**Phosphoinositide phospholipase C (DKFZp434N101), Homo sapiens**

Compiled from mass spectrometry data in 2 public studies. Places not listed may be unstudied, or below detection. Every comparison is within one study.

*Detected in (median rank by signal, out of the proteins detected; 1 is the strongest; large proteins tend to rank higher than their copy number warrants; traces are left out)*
Mast97 cells	rank 2800 of 8700 (1 study)
KCNR cells	rank 2900 of 8700 (1 study)
MAST109 cells	rank 2900 of 8700 (1 study)
HMC3 cells	rank 4900 of 8200 (1 study)